# LMXM_36_5130 (Uncharacterized protein) in Leishmania mexicana [E9ATU7]

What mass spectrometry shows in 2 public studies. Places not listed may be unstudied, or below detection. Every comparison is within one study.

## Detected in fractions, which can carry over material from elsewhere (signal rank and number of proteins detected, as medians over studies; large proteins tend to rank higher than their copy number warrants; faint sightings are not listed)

  metacyclic promastigotes, flagella (Leishmania amazonensis with Leishmania mexicana with Leishmania infantum) | #1400 of 9100 (1 study)

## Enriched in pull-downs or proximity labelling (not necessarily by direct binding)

  probe 1 pull-down vs DMSO no-probe control [live Leishmania mexicana promastigotes, streptavidin pull-down after click-chemistry labelling]: 2.8x (n=2)
  probe 2 pull-down vs DMSO no-probe control [live Leishmania mexicana promastigotes, streptavidin pull-down after click-chemistry labelling]: 2.4x (n=2)